# Nucleoporin NUP188 (nup188.S) in Xenopus laevis

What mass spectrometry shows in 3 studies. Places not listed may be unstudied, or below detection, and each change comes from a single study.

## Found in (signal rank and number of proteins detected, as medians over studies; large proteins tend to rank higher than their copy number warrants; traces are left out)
• oocytes	no. 3500 of 5100 (1 study)

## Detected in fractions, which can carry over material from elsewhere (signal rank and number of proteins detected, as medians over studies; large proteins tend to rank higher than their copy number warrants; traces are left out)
• egg extract, chromatin	no. 62 of 460 (1 study)

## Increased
• Ran-L43E and PEG 3350 (lamin assembly conditions) vs buffer only [sucrose gradient fraction 10 of interphase egg extract from Xenopus laevis]: 19× (n=3)

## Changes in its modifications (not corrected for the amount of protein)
• S1521 phosphorylation (A0A1L8F1N1): Gwl depletion vs control antibody, 4 h after germinal vesicle breakdown [progesterone-matured Xenopus laevis oocytes injected with HA-TRIM21 mRNA]: 3.8× lower (n=5)